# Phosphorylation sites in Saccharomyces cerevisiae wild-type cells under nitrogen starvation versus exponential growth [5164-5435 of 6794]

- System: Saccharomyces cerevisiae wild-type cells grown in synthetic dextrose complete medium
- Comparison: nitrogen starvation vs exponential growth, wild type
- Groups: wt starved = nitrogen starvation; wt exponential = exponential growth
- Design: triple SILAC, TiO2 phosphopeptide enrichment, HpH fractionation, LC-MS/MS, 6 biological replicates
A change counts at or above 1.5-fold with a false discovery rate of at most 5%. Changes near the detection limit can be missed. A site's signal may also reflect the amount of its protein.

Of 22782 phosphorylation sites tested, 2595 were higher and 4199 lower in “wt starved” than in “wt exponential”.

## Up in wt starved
- MCM6 T423 and/or S427, DNA replication licensing factor MCM6 [P53091]; 1.5x, 2/2 agree
- RSF2 S322, Respiration factor 2 [P46974]; 1.5x, 6/6 agree
- PDC1 S188, Pyruvate decarboxylase isozyme 1 [P06169]; 1.5x, 3/3 agree
- BUD3 S760, Bud site selection protein 3 [P25558]; 1.5x, 5/5 agree
- NUP53 S137, Nucleoporin NUP53 [Q03790]; 1.5x, 4/4 agree
- PKH1 S513, Serine/threonine-protein kinase PKH1 [Q03407]; 1.5x, 6/6 agree
- PPZ2 S338, Serine/threonine-protein phosphatase PP-Z2 [P33329]; 1.5x, 6/6 agree
- KOG1 S1045, Target of rapamycin complex 1 subunit KOG1 [P38873]; 1.5x, 6/6 agree
- SEC16 S768, COPII coat assembly protein SEC16 [P48415]; 1.5x, 5/6 agree
- BNI4 S574, Protein BNI4 [P53858]; 1.5x, 6/6 agree
- STE50 S202, Protein STE50 [P25344]; 1.5x, 6/6 agree
- GLC3 S430, 1,4-alpha-glucan-branching enzyme [P32775]; 1.5x, 3/3 agree
- CYS3 T47, Cystathionine gamma-lyase [P31373]; 1.5x, 3/3 agree
- ALD4 S269, Potassium-activated aldehyde dehydrogenase, mitochondrial [P46367]; 1.5x, 6/6 agree

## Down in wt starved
- TRK1 T592, High-affinity potassium transport protein [P12685]; 1.9x, 6/6 agree
- ALR1 S214, Magnesium transporter ALR1 [Q08269]; 1.9x, 6/6 agree
- BEM2 T1021, GTPase-activating protein BEM2/IPL2 [P39960]; 1.9x, 4/5 agree
- REP1 S264, Partitioning protein REP1 [P03871]; 1.9x, 4/4 agree
- CUE5 T167, Ubiquitin-binding protein CUE5 [Q08412]; 1.9x, 6/6 agree
- MCM3 T798, DNA replication licensing factor MCM3 [P24279]; 1.9x, 6/6 agree
- NUP82 T183, Nucleoporin NUP82 [P40368]; 1.9x, 2/2 agree
- CRZ1 S2, Transcriptional regulator CRZ1 [P53968]; 1.9x, 4/4 agree
- AXL2 S730, Axial budding pattern protein 2 [P38928]; 1.9x, 6/6 agree
- MAD1 T498, Spindle assembly checkpoint component MAD1 [P40957]; 1.9x, 5/5 agree
- ZDS1 S136, Protein ZDS1 [P50111]; 1.9x, 2/2 agree
- NET1 S758, Nucleolar protein NET1 [P47035]; 1.9x, 2/2 agree
- BSP1 S26, F-actin capping regulator BSP1 [Q06604]; 1.9x, 6/6 agree
- JSN1 T104, Protein JSN1 [P47135]; 1.9x, 5/5 agree
- ACO1 S381, Aconitate hydratase, mitochondrial [P19414]; 1.9x, 3/3 agree
- PPZ1 S32, Serine/threonine-protein phosphatase PP-Z1 [P26570]; 1.9x, 4/4 agree
- SWI4 T687, Regulatory protein SWI4 [P25302]; 1.9x, 6/6 agree
- NMA111 S6, Pro-apoptotic serine protease NMA111 [P53920]; 1.9x, 6/6 agree
- BUD3 T1571, Bud site selection protein 3 [P25558]; 1.9x, 2/2 agree
- SND1 S542, SRP-independent targeting protein 1 [Q04007]; 1.9x, 6/6 agree
- GIC2 S219, GTPase-interacting component 2 [Q06648]; 1.9x, 6/6 agree
- BIR1 S800, Chromosomal passenger complex protein BIR1 [P47134]; 1.9x, 3/3 agree
- APL6 S693, AP-3 complex subunit beta [P46682]; 1.9x, 3/3 agree
- SET3 S684, SET domain-containing protein 3 [P36124]; 1.9x, 6/6 agree
- HLR1 S193 and/or S196, Protein HLR1 [Q04429]; 1.9x, 2/2 agree
- BFR2 S10, Protein BFR2 [Q06631]; 1.9x, 6/6 agree
- CPP1 S15, Lipid-anchored plasma membrane protein CPP1 [P38216]; 1.9x, 2/2 agree
- SBE22 S199, Protein SBE22 [P38814]; 1.9x, 3/3 agree
- MRPS18 S211, Small ribosomal subunit protein uS11m [P42847]; 1.9x, 2/2 agree
- CDH1 S239, APC/C activator protein CDH1 [P53197]; 1.9x, 6/6 agree
- NBA1 S61, Protein NBA1 [Q08229]; 1.9x, 2/2 agree
- SBE22 S242, Protein SBE22 [P38814]; 1.9x, 6/6 agree
- ATR1 T20, Aminotriazole resistance protein [P13090]; 1.9x, 2/2 agree
- VHS3 T143, Phosphopantothenoylcysteine decarboxylase subunit VHS3 [Q08438]; 1.9x, 6/6 agree
- INH1 S35, F(1)-ATPase inhibitor IF(1), mitochondrial [P01097]; 1.9x, 2/2 agree
- BDF2 S264, Bromodomain-containing factor 2 [Q07442]; 1.9x, 4/4 agree
- IGO1 S112, mRNA stability protein IGO1 [P53897]; 1.9x, 2/2 agree
- CHS2 S69, Chitin synthase 2 [P14180]; 1.9x, 6/6 agree
- ACM1 S202, APC/C-CDH1 modulator 1 [Q08981]; 1.9x, 3/3 agree
- RIF1 T180, Telomere length regulator protein RIF1 [P29539]; 1.9x, 5/5 agree
- MYO1 T1218, Myosin-1 [P08964]; 1.9x, 5/6 agree
- ULS1 S167, ATP-dependent helicase ULS1 [Q08562]; 1.9x, 3/3 agree
- SEC16 S1617, COPII coat assembly protein SEC16 [P48415]; 1.9x, 6/6 agree
- GIC2 S222, GTPase-interacting component 2 [Q06648]; 1.9x, 6/6 agree
- CDC16 T157, Anaphase-promoting complex subunit CDC16 [P09798]; 1.9x, 4/4 agree
- SIP1 S377, SNF1 protein kinase subunit beta-1 [P32578]; 1.9x, 5/5 agree
- SAC7 S432, GTPase-activating protein SAC7 [P17121]; 1.9x, 5/5 agree
- OCA4 S291, Protein OCA4 [P25366]; 1.9x, 6/6 agree
- SKG6 S126, Protein SKG6 [P32900]; 1.9x, 6/6 agree
- SET5 S517 and/or S520, Histone-lysine N-methyltransferase SET5 [P38890]; 1.9x, 2/2 agree
- YLR149C S667, Uncharacterized protein YLR149C [Q99296]; 1.9x, 5/5 agree
- FRT1 S388, Protein HPH1 [Q99332]; 1.9x, 6/6 agree
- LRE1 T300, Laminarase-resistance protein LRE1 [P25579]; 1.9x, 2/2 agree
- BNI1 T1138, Protein BNI1 [P41832]; 1.9x, 6/6 agree
- DAL82 S108, Protein DAL82 [P21705]; 1.9x, 2/2 agree
- ALR1 S176, Magnesium transporter ALR1 [Q08269]; 1.9x, 6/6 agree
- MCM4 S56, DNA replication licensing factor MCM4 [P30665]; 1.9x, 6/6 agree
- URE2 S68, Transcriptional regulator URE2 [P23202]; 1.9x, 6/6 agree
- YMR102C T771, WD repeat-containing protein YMR102C [Q03177]; 1.9x, 6/6 agree
- FKH2 S506, Fork head protein homolog 2 [P41813]; 1.9x, 3/3 agree
- SYT1 S428, Arf guanine nucleotide exchange factor SYT1 [Q06836]; 1.9x, 3/3 agree
- NUP60 S473, Nucleoporin NUP60 [P39705]; 1.9x, 6/6 agree
- HNM1 S22, Choline transporter [P19807]; 1.9x, 6/6 agree
- CNA1 S18, Serine/threonine-protein phosphatase 2B catalytic subunit A1 [P23287]; 1.9x, 3/3 agree
- NUP159 T956, Nucleoporin NUP159 [P40477]; 1.9x, 5/5 agree
- YJR098C S60, Uncharacterized protein YJR098C [P47139]; 1.9x, 6/6 agree
- GFA1 S636, Glutamine--fructose-6-phosphate aminotransferase [isomerizing] [P14742]; 1.9x, 5/5 agree
- VTC5 S327, Vacuole transporter chaperone complex subunit 5 [P38966]; 1.9x, 6/6 agree
- DAL81 S192, Transcriptional activator protein DAL81 [P21657]; 1.9x, 4/4 agree
- PRK1 S714, Actin-regulating kinase PRK1 [P40494]; 1.9x, 2/2 agree
- YTM1 S181, Ribosome biogenesis protein YTM1 [Q12024]; 1.9x, 5/5 agree
- ECM25 S404, Protein ECM25 [P32525]; 1.9x, 6/6 agree
- TOD6 S77, Transcriptional regulatory protein TOD6 [P34219]; 1.9x, 6/6 agree
- FAB1 S208, 1-phosphatidylinositol 3-phosphate 5-kinase FAB1 [P34756]; 1.9x, 5/5 agree
- SAK1 S40, SNF1-activating kinase 1 [P38990]; 1.9x, 5/5 agree
- TSL1 S336, Trehalose synthase complex regulatory subunit TSL1 [P38427]; 1.9x, 5/6 agree
- SEG2 S694, Eisosome protein SEG2 [P34250]; 1.9x, 4/4 agree
- CYK3 S152, Cytokinesis protein 3 [Q07533]; 1.9x, 4/4 agree
- GZF3 S437, Protein GZF3 [P42944]; 1.9x, 5/5 agree
- TIF3 T47, Eukaryotic translation initiation factor 4B [P34167]; 1.9x, 3/3 agree
- RIM4 S544, Meiotic activator RIM4 [P38741]; 1.9x, 5/5 agree
- MSB1 S584, Morphogenesis-related protein MSB1 [P21339]; 1.9x, 6/6 agree
- DCS1 S60, m7GpppX diphosphatase [Q06151]; 1.9x, 6/6 agree
- BOI1 T670, BEM1-interacting protein 1 [P38041]; 1.9x, 6/6 agree
- ATG13 S217, Autophagy-related protein 13 [Q06628]; 1.9x, 6/6 agree
- UTP22 S42, U3 small nucleolar RNA-associated protein 22 [P53254]; 1.9x, 6/6 agree
- XRS2 S828, DNA repair protein XRS2 [P33301]; 1.9x, 4/4 agree
- NUP159 T955, Nucleoporin NUP159 [P40477]; 1.9x, 2/2 agree
- NTO1 S728, NuA3 HAT complex component NTO1 [Q12311]; 1.9x, 2/2 agree
- YOL036W T444, Uncharacterized protein YOL036W [Q08206]; 1.9x, 3/3 agree
- CDH1 T12, APC/C activator protein CDH1 [P53197]; 1.9x, 3/3 agree
- PEA2 T150, Protein PEA2 [P40091]; 1.9x, 6/6 agree
- TDA11 S42, Topoisomerase I damage affected protein 11 [P38854]; 1.9x, 6/6 agree
- SLX4 T72, Structure-specific endonuclease subunit SLX4 [Q12098]; 1.9x, 5/5 agree
- MSB1 S854, Morphogenesis-related protein MSB1 [P21339]; 1.9x, 2/2 agree
- DMA1 T14, E3 ubiquitin-protein ligase DMA1 [P38823]; 1.9x, 6/6 agree
- TPK3 S37, cAMP-dependent protein kinase type 3 [P05986]; 1.9x, 6/6 agree
- SAP1 S460, Protein SAP1 [P39955]; 1.9x, 4/4 agree
- NRT1 S559, Nicotinamide riboside transporter 1 [Q08485]; 1.9x, 5/5 agree
- RSF2 S632, Respiration factor 2 [P46974]; 1.9x, 3/3 agree
- PTP3 S295, Tyrosine-protein phosphatase 3 [P40048]; 1.9x, 2/2 agree
- YLR257W S139, Uncharacterized protein YLR257W [Q06146]; 1.9x, 6/6 agree
- ALY2 S639, Arrestin-related trafficking adapter 3 [P47029]; 1.9x, 6/6 agree
- ASH1 T429, Transcriptional regulatory protein ASH1 [P34233]; 1.9x, 5/5 agree
- LYP1 S5, Lysine-specific permease [P32487]; 1.9x, 3/3 agree
- YDR391C S2, Uncharacterized protein YDR391C [Q04170]; 1.9x, 5/5 agree
- AIM44 S461, Altered inheritance of mitochondria protein 44 [Q99299]; 1.9x, 6/6 agree
- RIF1 S92, Telomere length regulator protein RIF1 [P29539]; 1.9x, 4/4 agree
- ZRT1 T187, Zinc-regulated transporter 1 [P32804]; 1.9x, 6/6 agree
- FAB1 S204, 1-phosphatidylinositol 3-phosphate 5-kinase FAB1 [P34756]; 1.9x, 3/3 agree
- EXO1 S372, Exodeoxyribonuclease 1 [P39875]; 1.9x, 4/4 agree
- STI1 S523, Heat shock protein STI1 [P15705]; 1.9x, 6/6 agree
- SAP185 S554, SIT4-associating protein SAP185 [P40856]; 1.9x, 2/2 agree
- SAM3 S40, S-adenosylmethionine permease SAM3 [Q08986]; 1.9x, 2/2 agree
- CTR1 T358, Copper transport protein CTR1 [P49573]; 1.9x, 3/3 agree
- ABF1 S656, ARS-binding factor 1 [P14164]; 1.9x, 4/4 agree
- BIK1 S95, Nuclear fusion protein BIK1 [P11709]; 1.9x, 6/6 agree
- TFG1 S19, Transcription initiation factor IIF subunit alpha [P41895]; 1.9x, 6/6 agree
- HST3 S15, NAD-dependent histone deacetylase HST3 [P53687]; 1.9x, 6/6 agree
- PXL1 S121, Paxillin-like protein 1 [P36166]; 1.9x, 5/5 agree
- BCK2 T432, Protein BCK2 [P33306]; 1.9x, 4/4 agree
- TPO3 T50, Polyamine transporter 3 [Q06451]; 1.9x, 6/6 agree
- SIP1 S220, SNF1 protein kinase subunit beta-1 [P32578]; 1.9x, 6/6 agree
- SLD3 S643, DNA replication regulator SLD3 [P53135]; 1.9x, 2/2 agree
- PSD2 S123, Phosphatidylserine decarboxylase proenzyme 2 [P53037]; 1.9x, 4/4 agree
- ADR1 S54, Regulatory protein ADR1 [P07248]; 1.9x, 4/4 agree
- SQS1 S260, Protein SQS1 [P53866]; 1.9x, 4/4 agree
- NOC2 S166, Nucleolar complex protein 2 [P39744]; 1.9x, 6/6 agree
- KIC1 S638, Serine/threonine-protein kinase KIC1 [P38692]; 1.9x, 6/6 agree
- WHI5 S156, G1-specific transcriptional repressor WHI5 [Q12416]; 1.9x, 6/6 agree
- CDC25 T604, Cell division control protein 25 [P04821]; 1.9x, 2/2 agree
- TOD6 S226, Transcriptional regulatory protein TOD6 [P34219]; 1.9x, 6/6 agree
- LSG1 T367, Large subunit GTPase 1 [P53145]; 1.9x, 5/5 agree
- SNT1 S871, Probable DNA-binding protein SNT1 [P25357]; 1.9x, 2/2 agree
- ROM2 S294, RHO1 GDP-GTP exchange protein 2 [P51862]; 1.9x, 6/6 agree
- SNF7 T72, Vacuolar-sorting protein SNF7 [P39929]; 1.9x, 6/6 agree
- SWI5 S376, Transcriptional factor SWI5 [P08153]; 1.9x, 6/6 agree
- LRG1 S522, Rho-GTPase-activating protein LRG1 [P35688]; 1.9x, 6/6 agree
- YIF1 S21, Protein transport protein YIF1 [P53845]; 1.9x, 4/4 agree
- MIG3 S245, Transcription corepressor MIG3 [P39943]; 1.9x, 3/3 agree
- BOP3 S378, Protein BOP3 [P53958]; 1.9x, 2/2 agree
- PFK26 S656, 6-phosphofructo-2-kinase 1 [P40433]; 1.9x, 6/6 agree
- SIS2 S155, Phosphopantothenoylcysteine decarboxylase subunit SIS2 [P36024]; 1.9x, 6/6 agree
- IPL1 S38, Aurora kinase [P38991]; 1.9x, 6/6 agree
- POP4 S64, RNases MRP/P 32.9 kDa subunit [P38336]; 1.9x, 4/4 agree
- ELA1 T269, Elongin-A [P53861]; 1.9x, 6/6 agree
- ACO1 S385, Aconitate hydratase, mitochondrial [P19414]; 1.8x, 3/3 agree
- SUM1 T397, Suppressor of mar1-1 protein [P46676]; 1.8x, 5/6 agree
- ESC1 T1516, Silent chromatin protein ESC1 [Q03661]; 1.8x, 6/6 agree
- FIR1 S172, Factor interacting with REF2 [P40020]; 1.8x, 3/3 agree
- NET1 S744, Nucleolar protein NET1 [P47035]; 1.8x, 6/6 agree
- MCM21 T88, Inner kinetochore subunit MCM21 [Q06675]; 1.8x, 5/5 agree
- SIR4 S389, Regulatory protein SIR4 [P11978]; 1.8x, 2/2 agree
- MDS3 S928, Negative regulator of sporulation MDS3 [P53094]; 1.8x, 2/2 agree
- MTC4 T283, Maintenance of telomere capping protein 4 [P38335]; 1.8x, 6/6 agree
- IRC8 S228, Uncharacterized protein IRC8 [P47046]; 1.8x, 6/6 agree
- PSH1 S293, RING finger protein PSH1 [Q12161]; 1.8x, 5/5 agree
- IGO2 S128, mRNA stability protein IGO2 [Q9P305]; 1.8x, 6/6 agree
- ZRG8 S940, Zinc-regulated protein 8 [P40021]; 1.8x, 4/4 agree
- FPK1 S462, Flippase kinase 1 [P53739]; 1.8x, 6/6 agree
- SEC16 S787, COPII coat assembly protein SEC16 [P48415]; 1.8x, 5/5 agree
- AFT2 S363, Iron-regulated transcriptional activator AFT2 [Q08957]; 1.8x, 6/6 agree
- SBE22 S45, Protein SBE22 [P38814]; 1.8x, 6/6 agree
- SNF1 S427, Carbon catabolite-derepressing protein kinase [P06782]; 1.8x, 2/2 agree
- RTC1 S1036, Restriction of telomere capping protein 1 [Q08281]; 1.8x, 6/6 agree
- DEP1 T82, Transcriptional regulatory protein DEP1 [P31385]; 1.8x, 6/6 agree
- PBP1 S268, PAB1-binding protein 1 [P53297]; 1.8x, 2/2 agree
- VTC2 S187, Vacuolar transporter chaperone complex subunit 2 [P43585]; 1.8x, 6/6 agree
- RIF1 S69, Telomere length regulator protein RIF1 [P29539]; 1.8x, 2/2 agree
- MPS1 S332, Serine/threonine-protein kinase MPS1 [P54199]; 1.8x, 3/3 agree
- YOR062C S177, Uncharacterized protein YOR062C [P36025]; 1.8x, 4/4 agree
- INP53 S995, Polyphosphatidylinositol phosphatase INP53 [Q12271]; 1.8x, 5/5 agree
- NUP159 S721, Nucleoporin NUP159 [P40477]; 1.8x, 5/5 agree
- YEL043W S889, Uncharacterized protein YEL043W [P32618]; 1.8x, 3/3 agree
- CAJ1 S251, Protein CAJ1 [P39101]; 1.8x, 5/5 agree
- SUR1 T351, Mannosyl phosphorylinositol ceramide synthase SUR1 [P33300]; 1.8x, 3/3 agree
- GCS1 T151, ADP-ribosylation factor GTPase-activating protein GCS1 [P35197]; 1.8x, 6/6 agree
- HBT1 S506, Protein HBT1 [Q07653]; 1.8x, 2/2 agree
- SBE22 T293, Protein SBE22 [P38814]; 1.8x, 4/4 agree
- YAK1 S247, Dual specificity protein kinase YAK1 [P14680]; 1.8x, 6/6 agree
- RPS5 S163, Small ribosomal subunit protein uS7 [P26783]; 1.8x, 5/5 agree
- FRK1 S416 and/or S419, Fatty acyl-CoA synthetase and RNA processing-associated kinase 1 [Q03002]; 1.8x, 4/4 agree
- AVT1 S77, Vacuolar amino acid transporter 1 [P47082]; 1.8x, 3/3 agree
- STB3 S149, Protein STB3 [Q12427]; 1.8x, 2/2 agree
- SIR3 S263, Regulatory protein SIR3 [P06701]; 1.8x, 3/3 agree
- SKG6 S369, Protein SKG6 [P32900]; 1.8x, 6/6 agree
- GYP1 S195, GTPase-activating protein GYP1 [Q08484]; 1.8x, 4/4 agree
- ADR1 T63, Regulatory protein ADR1 [P07248]; 1.8x, 6/6 agree
- CRM2 T105, Homeostatic regulator of DAG [Q12275]; 1.8x, 6/6 agree
- MRP10 S63, Small ribosomal subunit protein mS37 [O75012]; 1.8x, 6/6 agree
- AVO2 T330, Target of rapamycin complex 2 subunit AVO2 [Q04749]; 1.8x, 5/5 agree
- SOK1 S83, Protein SOK1 [P40317]; 1.8x, 3/3 agree
- RTF1 S38, RNA polymerase-associated protein RTF1 [P53064]; 1.8x, 2/2 agree
- NDD1 S409, Nuclear division defective protein 1 [Q08887]; 1.8x, 6/6 agree
- TPS3 S157, Trehalose synthase complex regulatory subunit TPS3 [P38426]; 1.8x, 6/6 agree
- PFK26 T169, 6-phosphofructo-2-kinase 1 [P40433]; 1.8x, 4/4 agree
- DIG1 S30, Down-regulator of invasive growth 1 [Q03063]; 1.8x, 5/5 agree
- SML1 S75, Ribonucleotide reductase inhibitor protein SML1 [Q04964]; 1.8x, 6/6 agree
- YCK1 S39, Casein kinase I homolog 1 [P23291]; 1.8x, 2/2 agree
- SIS1 S339, Protein SIS1 [P25294]; 1.8x, 2/2 agree
- HSP42 T344, Heat shock protein 42 [Q12329]; 1.8x, 3/3 agree
- NPL3 S212, Serine/arginine (SR)-type shuttling mRNA binding protein NPL3 [Q01560]; 1.8x, 4/4 agree
- ROM2 T398, RHO1 GDP-GTP exchange protein 2 [P51862]; 1.8x, 3/3 agree
- YPL150W S425, Putative serine/threonine-protein kinase YPL150W [Q12152]; 1.8x, 6/6 agree
- SND1 S401, SRP-independent targeting protein 1 [Q04007]; 1.8x, 5/6 agree
- MNR2 T470, Manganese resistance protein MNR2 [P35724]; 1.8x, 2/2 agree
- SPA2 T243, Protein SPA2 [P23201]; 1.8x, 6/6 agree
- NOP7 T330, Pescadillo homolog [P53261]; 1.8x, 6/6 agree
- ENB1 S16, Siderophore iron transporter ENB1 [Q08299]; 1.8x, 6/6 agree
- SIP1 S82, SNF1 protein kinase subunit beta-1 [P32578]; 1.8x, 5/5 agree
- CDC11 T327, Cell division control protein 11 [P32458]; 1.8x, 6/6 agree
- NET1 S474, Nucleolar protein NET1 [P47035]; 1.8x, 6/6 agree
- REV1 S105, DNA repair protein REV1 [P12689]; 1.8x, 4/4 agree
- BFA1 S150, Mitotic check point protein BFA1 [P47113]; 1.8x, 5/5 agree
- SIP5 S434, Protein SIP5 [P40210]; 1.8x, 6/6 agree
- RAD4 T677, DNA repair protein RAD4 [P14736]; 1.8x, 6/6 agree
- CCT2 S254, T-complex protein 1 subunit beta [P39076]; 1.8x, 6/6 agree
- MKS1 T509, Negative regulator of RAS-cAMP pathway [P34072]; 1.8x, 4/4 agree
- POP2 S25, Poly(A) ribonuclease POP2 [P39008]; 1.8x, 3/3 agree
- DSF2 S424, Protein DSF2 [P38213]; 1.8x, 5/5 agree
- SUA7 S67, Transcription initiation factor IIB [P29055]; 1.8x, 2/2 agree
- HST3 S5, NAD-dependent histone deacetylase HST3 [P53687]; 1.8x, 3/3 agree
- TKL1 S674, Transketolase 1 [P23254]; 1.8x, 6/6 agree
- RIM4 S532, Meiotic activator RIM4 [P38741]; 1.8x, 3/3 agree
- AHA1 S159, Hsp90 co-chaperone AHA1 [Q12449]; 1.8x, 2/2 agree
- YAP3 S11, AP-1-like transcription factor YAP3 [P38749]; 1.8x, 6/6 agree
- PRM5 S282, Pheromone-regulated membrane protein 5 [P40476]; 1.8x, 6/6 agree
- YMR178W S198, Uncharacterized protein YMR178W [Q03219]; 1.8x, 2/2 agree
- SRC1 T241, Inner nuclear membrane protein SRC1 [Q03707]; 1.8x, 6/6 agree
- ARX1 T10, Probable metalloprotease ARX1 [Q03862]; 1.8x, 5/5 agree
- UTP14 S424, U3 small nucleolar RNA-associated protein 14 [Q04500]; 1.8x, 6/6 agree
- RIF1 S1509, Telomere length regulator protein RIF1 [P29539]; 1.8x, 2/2 agree
- TPO2 S50, Polyamine transporter 2 [P53283]; 1.8x, 6/6 agree
- MCD1 T299, Sister chromatid cohesion protein 1 [Q12158]; 1.8x, 2/2 agree
- CDC24 S528, Cell division control protein 24 [P11433]; 1.8x, 6/6 agree
- NUP145 S251, Nucleoporin NUP145 [P49687]; 1.8x, 6/6 agree
- MRS6 S25, Rab proteins geranylgeranyltransferase component A [P32864]; 1.8x, 2/2 agree
- EFR3 T698, Protein EFR3 [Q03653]; 1.8x, 2/2 agree
- MLP1 S1731, Protein MLP1 [Q02455]; 1.8x, 6/6 agree
- REG1 S980, Resistance to glucose repression protein 1 [Q00816]; 1.8x, 6/6 agree
- LCP5 S157 and/or S162 and/or S163, U3 small nucleolar ribonucleoprotein protein LCP5 [P40079]; 1.8x, 4/4 agree
- ESC1 S523, Silent chromatin protein ESC1 [Q03661]; 1.8x, 4/5 agree
- FAR1 S134, Cyclin-dependent kinase inhibitor FAR1 [P21268]; 1.8x, 5/5 agree
- NSG2 S93, Protein NSG2 [P53898]; 1.8x, 6/6 agree
- MDS3 S621, Negative regulator of sporulation MDS3 [P53094]; 1.8x, 5/6 agree
- RLM1 S261, Transcription factor RLM1 [Q12224]; 1.8x, 6/6 agree
- VTC5 T334, Vacuole transporter chaperone complex subunit 5 [P38966]; 1.8x, 6/6 agree
- NHP6A T47, Non-histone chromosomal protein 6A [P11632]; 1.8x, 6/6 agree
- COS6 S11, Protein COS6 [P53344]; 1.8x, 5/5 agree
- ASE1 S707, Anaphase spindle elongation protein [P50275]; 1.8x, 4/4 agree
- IMH1 S856, Golgin IMH1 [Q06704]; 1.8x, 6/6 agree
- SSZ1 S477, Ribosome-associated complex subunit SSZ1 [P38788]; 1.8x, 5/6 agree
- BNI1 S1894, Protein BNI1 [P41832]; 1.8x, 4/4 agree
- ECM30 S1053, Protein ECM30 [Q06673]; 1.8x, 6/6 agree
- MSN4 S319, Zinc finger protein MSN4 [P33749]; 1.8x, 5/6 agree
- WHI3 S228, Protein WHI3 [P34761]; 1.8x, 6/6 agree
- LST4 S394, Protein LST4 [P34239]; 1.8x, 2/2 agree
- PAM1 T535, Protein PAM1 [P37304]; 1.8x, 6/6 agree